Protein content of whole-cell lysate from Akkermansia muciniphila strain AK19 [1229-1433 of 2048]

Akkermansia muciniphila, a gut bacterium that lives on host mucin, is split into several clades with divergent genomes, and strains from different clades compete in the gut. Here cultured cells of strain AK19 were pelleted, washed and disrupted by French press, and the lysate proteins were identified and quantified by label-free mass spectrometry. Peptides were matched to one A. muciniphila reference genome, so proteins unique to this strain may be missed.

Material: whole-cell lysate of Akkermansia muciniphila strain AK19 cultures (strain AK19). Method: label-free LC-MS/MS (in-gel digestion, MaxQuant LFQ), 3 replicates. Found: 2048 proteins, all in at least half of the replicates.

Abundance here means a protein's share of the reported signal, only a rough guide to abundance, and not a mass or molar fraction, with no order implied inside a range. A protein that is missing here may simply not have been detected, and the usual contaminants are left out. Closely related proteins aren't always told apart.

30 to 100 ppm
{"gene or accession": "coaX", "protein": "Type III pantothenate kinase"}
{"gene or accession": "gatC", "protein": "Aspartyl/glutamyl-tRNA(Asn/Gln) amidotransferase subunit C"}
{"gene or accession": "miaB", "protein": "tRNA-2-methylthio-N(6)-dimethylallyladenosine synthase"}
{"gene or accession": "WP_012419126.1", "protein": "ATP/GTP-binding protein"}
{"gene or accession": "WP_012419136.1", "protein": "8-oxo-dGTP diphosphatase"}
{"gene or accession": "WP_012419157.1", "protein": "ROK family protein"}
{"gene or accession": "WP_012419431.1", "protein": "TetR/AcrR family transcriptional regulator"}
{"gene or accession": "WP_012419445.1", "protein": "M23 family metallopeptidase"}
{"gene or accession": "WP_012419486.1", "protein": "hypothetical protein"}
{"gene or accession": "WP_012419536.1", "protein": "tRNA (adenosine(37)-N6)-threonylcarbamoyltransferase complex ATPase subunit type 1 TsaE"}
{"gene or accession": "WP_012419575.1", "protein": "HesA/MoeB/ThiF family protein"}
{"gene or accession": "WP_012419723.1", "protein": "3-dehydroquinate synthase"}
{"gene or accession": "WP_012419729.1", "protein": "hypothetical protein"}
{"gene or accession": "WP_012419800.1", "protein": "tRNA pseudouridine(55) synthase TruB"}
{"gene or accession": "WP_012419840.1", "protein": "radical SAM protein"}
{"gene or accession": "WP_012419924.1", "protein": "heavy metal translocating P-type ATPase"}
{"gene or accession": "WP_012419934.1", "protein": "transketolase"}
{"gene or accession": "WP_012419957.1", "protein": "LysR family transcriptional regulator"}
{"gene or accession": "WP_012420106.1", "protein": "hypothetical protein"}
{"gene or accession": "WP_012420110.1", "protein": "adenosylhomocysteinase"}
{"gene or accession": "WP_012420466.1", "protein": "tRNA lysidine(34) synthetase TilS"}
{"gene or accession": "WP_012420501.1", "protein": "phytoene/squalene synthase family protein"}
{"gene or accession": "WP_012420518.1", "protein": "6-phosphofructokinase"}
{"gene or accession": "WP_012420617.1", "protein": "glycosyltransferase family 2 protein"}
{"gene or accession": "WP_012420683.1", "protein": "beta-phosphoglucomutase family hydrolase"}
{"gene or accession": "WP_012420714.1", "protein": "nicotinate-nucleotide--dimethylbenzimidazole phosphoribosyltransferase"}
{"gene or accession": "WP_012420911.1", "protein": "MBL fold metallo-hydrolase"}
{"gene or accession": "WP_012420942.1", "protein": "type I restriction-modification system subunit M"}
{"gene or accession": "WP_012421123.1", "protein": "aminoglycoside phosphotransferase family protein"}
{"gene or accession": "WP_022196953.1", "protein": "aspartate kinase"}
{"gene or accession": "WP_022196978.1", "protein": "UDP-N-acetylglucosamine 1-carboxyvinyltransferase"}
{"gene or accession": "WP_022197219.1", "protein": "hypothetical protein"}
{"gene or accession": "WP_022197422.1", "protein": "6-carboxytetrahydropterin synthase"}
{"gene or accession": "WP_022197448.1", "protein": "helix-turn-helix domain-containing protein"}
{"gene or accession": "WP_022197482.1", "protein": "phosphoribosylanthranilate isomerase"}
{"gene or accession": "WP_022197483.1", "protein": "indole-3-glycerol-phosphate synthase"}
{"gene or accession": "WP_022197535.1", "protein": "HAD hydrolase-like protein"}
{"gene or accession": "WP_022197784.1", "protein": "ADP-glyceromanno-heptose 6-epimerase"}
{"gene or accession": "WP_022197892.1", "protein": "efflux RND transporter permease subunit"}
{"gene or accession": "WP_022197930.1", "protein": "prolipoprotein diacylglyceryl transferase"}
{"gene or accession": "WP_022197972.1", "protein": "pantetheine-phosphate adenylyltransferase"}
{"gene or accession": "WP_022198011.1", "protein": "DUF2851 family protein"}
{"gene or accession": "WP_022198202.1", "protein": "pyridoxal phosphate-dependent aminotransferase"}
{"gene or accession": "WP_022198295.1", "protein": "dihydropteroate synthase"}
{"gene or accession": "WP_022198556.1", "protein": "Rne/Rng family ribonuclease"}
{"gene or accession": "WP_022198588.1", "protein": "hypothetical protein"}
{"gene or accession": "WP_022198714.1", "protein": "excinuclease ABC subunit UvrB"}
{"gene or accession": "WP_022198777.1", "protein": "hypothetical protein"}
{"gene or accession": "WP_022395993.1", "protein": "hypothetical protein"}
{"gene or accession": "WP_022396446.1", "protein": "glycosyltransferase family 2 protein"}
{"gene or accession": "WP_022396472.1", "protein": "ribosome small subunit-dependent GTPase A"}
{"gene or accession": "WP_022396630.1", "protein": "glycosyltransferase"}
{"gene or accession": "WP_022396731.1", "protein": "6-phosphofructokinase"}
{"gene or accession": "WP_022396904.1", "protein": "L,D-transpeptidase family protein"}
{"gene or accession": "WP_022396929.1", "protein": "TolC family protein"}
{"gene or accession": "WP_022396971.1", "protein": "ABC transporter ATP-binding protein"}
{"gene or accession": "WP_022397433.1", "protein": "calcium-translocating P-type ATPase, PMCA-type"}
{"gene or accession": "WP_022397465.1", "protein": "aspartate carbamoyltransferase catalytic subunit"}
{"gene or accession": "WP_022397714.1", "protein": "undecaprenyldiphospho-muramoylpentapeptide beta-N-acetylglucosaminyltransferase"}
{"gene or accession": "WP_022397716.1", "protein": "D-alanine--D-alanine ligase"}
{"gene or accession": "WP_022397722.1", "protein": "3-isopropylmalate dehydratase small subunit"}
{"gene or accession": "WP_022397793.1", "protein": "hypothetical protein"}
{"gene or accession": "WP_022397820.1", "protein": "histidine triad nucleotide-binding protein"}
{"gene or accession": "WP_022398068.1", "protein": "HPr(Ser) kinase/phosphatase"}
{"gene or accession": "WP_022398095.1", "protein": "porphobilinogen synthase"}
{"gene or accession": "WP_022398151.1", "protein": "SPFH domain-containing protein"}
{"gene or accession": "WP_031930031.1", "protein": "hypothetical protein"}
{"gene or accession": "WP_031931038.1", "protein": "hypothetical protein"}
{"gene or accession": "WP_042448113.1", "protein": "signal peptidase I"}
{"gene or accession": "WP_042449043.1", "protein": "Holliday junction branch migration protein RuvA"}
{"gene or accession": "WP_046434597.1", "protein": "MBL fold metallo-hydrolase"}
{"gene or accession": "WP_046435568.1", "protein": "glycosyltransferase family 2 protein"}
{"gene or accession": "WP_046435702.1", "protein": "bifunctional adenosylcobinamide kinase/adenosylcobinamide-phosphate guanylyltransferase"}
{"gene or accession": "WP_046435760.1", "protein": "hypothetical protein"}
{"gene or accession": "WP_046436771.1", "protein": "hypothetical protein"}
{"gene or accession": "WP_046436948.1", "protein": "efflux RND transporter periplasmic adaptor subunit"}
{"gene or accession": "WP_046437400.1", "protein": "hypothetical protein"}
{"gene or accession": "WP_046437722.1", "protein": "D-alanine--D-alanine ligase"}
{"gene or accession": "WP_051729148.1", "protein": "efflux RND transporter periplasmic adaptor subunit"}
{"gene or accession": "WP_094139263.1", "protein": "penicillin-binding transpeptidase domain-containing protein"}
{"gene or accession": "WP_094139289.1", "protein": "PDZ domain-containing protein"}
{"gene or accession": "WP_094139304.1", "protein": "replicative DNA helicase"}
{"gene or accession": "WP_094139383.1", "protein": "ATP-binding cassette domain-containing protein"}
{"gene or accession": "WP_094139544.1", "protein": "M15 family metallopeptidase"}
{"gene or accession": "WP_094139589.1", "protein": "DciA family protein"}
{"gene or accession": "WP_094140848.1", "protein": "cysteine desulfurase"}
{"gene or accession": "WP_102721017.1", "protein": "insulinase family protein"}
{"gene or accession": "WP_102721045.1", "protein": "ATP-binding cassette domain-containing protein"}
{"gene or accession": "WP_102721379.1", "protein": "ubiquinone/menaquinone biosynthesis methyltransferase"}
{"gene or accession": "WP_102721416.1", "protein": "CDP-diacylglycerol--glycerol-3-phosphate 3-phosphatidyltransferase"}
{"gene or accession": "WP_102721417.1", "protein": "NAD-dependent DNA ligase LigA"}
{"gene or accession": "WP_102721423.1", "protein": "DUF4340 domain-containing protein"}
{"gene or accession": "WP_102721513.1", "protein": "helix-turn-helix transcriptional regulator"}
{"gene or accession": "WP_102721679.1", "protein": "radical SAM protein"}
{"gene or accession": "WP_102721682.1", "protein": "NAD(P)-dependent glycerol-3-phosphate dehydrogenase"}
{"gene or accession": "WP_102721736.1", "protein": "1-deoxy-D-xylulose-5-phosphate reductoisomerase"}
{"gene or accession": "WP_102721794.1", "protein": "MarR family transcriptional regulator"}
{"gene or accession": "WP_102721884.1", "protein": "ribosome silencing factor"}
{"gene or accession": "WP_102721951.1", "protein": "replicative DNA helicase"}
{"gene or accession": "WP_102722197.1", "protein": "tRNA (N6-isopentenyl adenosine(37)-C2)-methylthiotransferase MiaB"}
{"gene or accession": "WP_102722446.1", "protein": "DNA translocase FtsK"}
{"gene or accession": "WP_102722491.1", "protein": "DUF58 domain-containing protein"}
{"gene or accession": "WP_102722566.1", "protein": "hypothetical protein"}
{"gene or accession": "WP_102722580.1", "protein": "signal peptidase I"}
{"gene or accession": "WP_102722664.1", "protein": "glycosyltransferase"}
{"gene or accession": "WP_102722696.1", "protein": "hypothetical protein"}
{"gene or accession": "WP_102722701.1", "protein": "DUF5069 domain-containing protein"}
{"gene or accession": "WP_102722767.1", "protein": "hypothetical protein"}
{"gene or accession": "WP_102727658.1", "protein": "beta-N-acetylhexosaminidase"}
{"gene or accession": "WP_102732214.1", "protein": "molecular chaperone DnaJ"}
{"gene or accession": "WP_102732330.1", "protein": "SDR family NAD(P)-dependent oxidoreductase"}
{"gene or accession": "WP_102732676.1", "protein": "ABC transporter ATP-binding protein"}
{"gene or accession": "WP_102732741.1", "protein": "ABC transporter permease subunit"}
{"gene or accession": "WP_102732742.1", "protein": "Gldg family protein"}
{"gene or accession": "WP_102732863.1", "protein": "metal ABC transporter ATP-binding protein"}
{"gene or accession": "WP_102733300.1", "protein": "citramalate synthase"}
{"gene or accession": "WP_102733393.1", "protein": "TlyA family RNA methyltransferase"}
{"gene or accession": "WP_102733466.1", "protein": "class I SAM-dependent methyltransferase"}
{"gene or accession": "WP_102733509.1", "protein": "50S ribosomal protein L11 methyltransferase"}
{"gene or accession": "WP_102733521.1", "protein": "UvrD-helicase domain-containing protein"}
{"gene or accession": "WP_102733537.1", "protein": "aldo/keto reductase"}
{"gene or accession": "WP_102733561.1", "protein": "excinuclease ABC subunit UvrA"}
{"gene or accession": "WP_102733642.1", "protein": "Fe-S cluster assembly protein SufB"}
{"gene or accession": "WP_102733681.1", "protein": "hypothetical protein"}
{"gene or accession": "WP_102733694.1", "protein": "HDIG domain-containing protein"}
{"gene or accession": "WP_102733705.1", "protein": "ribosome biogenesis GTPase Der"}
{"gene or accession": "WP_102733817.1", "protein": "radical SAM protein"}
{"gene or accession": "WP_102734018.1", "protein": "portal protein"}
{"gene or accession": "WP_102734069.1", "protein": "sugar transferase"}
{"gene or accession": "WP_102734083.1", "protein": "pyridoxal phosphate-dependent aminotransferase"}
{"gene or accession": "WP_102734224.1", "protein": "restriction endonuclease"}
{"gene or accession": "WP_102734317.1", "protein": "4Fe-4S dicluster domain-containing protein"}
{"gene or accession": "WP_102734333.1", "protein": "16S rRNA (adenine(1518)-N(6)/adenine(1519)-N(6))-dimethyltransferase RsmA"}
{"gene or accession": "WP_102734467.1", "protein": "D-hexose-6-phosphate mutarotase"}
{"gene or accession": "WP_102734500.1", "protein": "hypothetical protein"}
{"gene or accession": "WP_102734508.1", "protein": "FAD-binding oxidoreductase"}
{"gene or accession": "WP_102734528.1", "protein": "nickel pincer cofactor biosynthesis protein LarC"}
{"gene or accession": "WP_102734554.1", "protein": "2-oxoglutarate dehydrogenase E1 component"}
{"gene or accession": "WP_102734558.1", "protein": "tetratricopeptide repeat protein"}
{"gene or accession": "WP_102734559.1", "protein": "tetratricopeptide repeat protein"}
{"gene or accession": "WP_102734567.1", "protein": "1-deoxy-D-xylulose-5-phosphate reductoisomerase"}
{"gene or accession": "WP_102734596.1", "protein": "extracellular solute-binding protein"}
{"gene or accession": "WP_102734602.1", "protein": "glycosyltransferase"}
{"gene or accession": "WP_102734631.1", "protein": "methionine synthase"}
{"gene or accession": "WP_102734651.1", "protein": "efflux RND transporter periplasmic adaptor subunit"}
{"gene or accession": "WP_102734759.1", "protein": "hypothetical protein"}
{"gene or accession": "WP_102734794.1", "protein": "ABC transporter permease"}
{"gene or accession": "WP_102734810.1", "protein": "biotin--[acetyl-CoA-carboxylase] ligase"}
{"gene or accession": "WP_102734822.1", "protein": "efflux RND transporter permease subunit"}
{"gene or accession": "WP_102734826.1", "protein": "GYF domain-containing protein"}
{"gene or accession": "WP_102734860.1", "protein": "tetratricopeptide repeat protein"}
{"gene or accession": "WP_102734926.1", "protein": "helicase-related protein"}
{"gene or accession": "WP_102734971.1", "protein": "glycosyltransferase family 10"}
{"gene or accession": "WP_102734983.1", "protein": "DUF3440 domain-containing protein"}
{"gene or accession": "WP_102736015.1", "protein": "hypothetical protein"}
{"gene or accession": "WP_102736228.1", "protein": "2-iminoacetate synthase ThiH"}
{"gene or accession": "WP_102741914.1", "protein": "sugar transferase"}
{"gene or accession": "WP_102753009.1", "protein": "hypothetical protein"}
{"gene or accession": "WP_128153441.1", "protein": "C4-type zinc ribbon domain-containing protein"}
{"gene or accession": "WP_128153462.1", "protein": "autotransporter outer membrane beta-barrel domain-containing protein"}
{"gene or accession": "WP_128153475.1", "protein": "hypothetical protein"}
{"gene or accession": "WP_128153694.1", "protein": "hypothetical protein"}
{"gene or accession": "WP_128153704.1", "protein": "PDZ domain-containing protein"}
{"gene or accession": "WP_128153759.1", "protein": "hypothetical protein"}
{"gene or accession": "WP_128153783.1", "protein": "hypothetical protein"}
{"gene or accession": "WP_128153803.1", "protein": "restriction endonuclease subunit S"}
{"gene or accession": "WP_128153804.1", "protein": "AAA family ATPase"}
{"gene or accession": "WP_128153846.1", "protein": "hypothetical protein"}
{"gene or accession": "WP_128153853.1", "protein": "hypothetical protein"}
{"gene or accession": "WP_128153900.1", "protein": "polysaccharide deacetylase family protein"}
{"gene or accession": "WP_128157632.1", "protein": "VWA domain-containing protein"}
{"gene or accession": "WP_128191241.1", "protein": "sulfatase-like hydrolase/transferase"}
{"gene or accession": "WP_128191248.1", "protein": "hypothetical protein"}
{"gene or accession": "WP_128252834.1", "protein": "hypothetical protein"}
{"gene or accession": "WP_146018232.1", "protein": "PDZ domain-containing protein"}
{"gene or accession": "WP_157738278.1", "protein": "YqgE/AlgH family protein"}
{"gene or accession": "WP_161994034.1", "protein": "shikimate dehydrogenase"}
{"gene or accession": "WP_161994048.1", "protein": "AsmA-like C-terminal region-containing protein"}
{"gene or accession": "WP_161994097.1", "protein": "4-alpha-glucanotransferase"}
{"gene or accession": "WP_161994111.1", "protein": "glycoside hydrolase family 16 protein"}
{"gene or accession": "WP_161994123.1", "protein": "peptide chain release factor N(5)-glutamine methyltransferase"}
{"gene or accession": "WP_161994146.1", "protein": "VacB/RNase II family 3-5 exoribonuclease"}
{"gene or accession": "WP_161994160.1", "protein": "mechanosensitive ion channel family protein"}
{"gene or accession": "WP_161994170.1", "protein": "class A beta-lactamase"}
{"gene or accession": "WP_161994202.1", "protein": "DNA recombination protein RmuC"}
{"gene or accession": "WP_162000106.1", "protein": "amidohydrolase"}
{"gene or accession": "WP_162610401.1", "protein": "tetratricopeptide repeat protein"}
{"gene or accession": "WP_180970910.1", "protein": "pyridoxal-phosphate dependent enzyme"}
{"gene or accession": "WP_180970924.1", "protein": "UDP-N-acetylmuramoyl-L-alanine--D-glutamate ligase"}
{"gene or accession": "WP_180970976.1", "protein": "sodium:calcium symporter"}
{"gene or accession": "WP_180970979.1", "protein": "efflux RND transporter permease subunit"}
{"gene or accession": "WP_180971049.1", "protein": "Fe-S cluster assembly protein SufB"}
{"gene or accession": "WP_180971129.1", "protein": "sel1 repeat family protein"}
{"gene or accession": "WP_180971838.1", "protein": "competence/damage-inducible protein A"}
{"gene or accession": "WP_180972886.1", "protein": "cysteine desulfurase"}
{"gene or accession": "WP_232051377.1", "protein": "thiamine pyrophosphate-dependent enzyme"}
{"gene or accession": "WP_232051415.1", "protein": "metal-sensing transcriptional repressor"}
{"gene or accession": "WP_232051436.1", "protein": "DNA gyrase/topoisomerase IV subunit A"}
{"gene or accession": "WP_232051482.1", "protein": "hypothetical protein"}
{"gene or accession": "WP_232053431.1", "protein": "pseudouridine synthase"}
{"gene or accession": "WP_238623590.1", "protein": "L-aspartate oxidase"}
{"gene or accession": "WP_240454355.1", "protein": "hypothetical protein"}
{"gene or accession": "WP_256151033.1", "protein": "isoprenyl transferase"}
{"gene or accession": "WP_256943612.1", "protein": "DNA mismatch repair protein MutS"}
{"gene or accession": "WP_257995736.1", "protein": "serine hydroxymethyltransferase"}